# Neurospora crassa NCU09715, Trehalose-6-phosphate synthase

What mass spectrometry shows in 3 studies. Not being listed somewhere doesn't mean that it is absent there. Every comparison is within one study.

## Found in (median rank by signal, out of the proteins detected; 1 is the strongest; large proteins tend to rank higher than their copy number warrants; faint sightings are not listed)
• conidia — rank 530 of 3600 (1 study)
• cultured cells — rank 630 of 3200 (2 studies, 530 to 720)
• mycelium — rank 690 of 3600 (1 study)